14-3-3 protein epsilon (YWHAE) in Ovis aries [P62262]

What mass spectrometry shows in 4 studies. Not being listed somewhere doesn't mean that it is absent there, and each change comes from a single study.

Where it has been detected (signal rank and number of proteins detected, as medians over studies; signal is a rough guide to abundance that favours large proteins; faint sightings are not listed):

- lymphatic muscle cells; no. 55 of 770 (1 study)
- liver; no. 240 of 3400 (1 study)
- sperm; no. 200 of 580 (1 study)

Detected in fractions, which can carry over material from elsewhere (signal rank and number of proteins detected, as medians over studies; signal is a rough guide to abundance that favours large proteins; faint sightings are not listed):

- amniotic epithelial cells, microvesicle-depleted culture medium; no. 92 of 2100 (1 study)
- amniotic epithelial cells, culture medium; no. 340 of 2400 (1 study)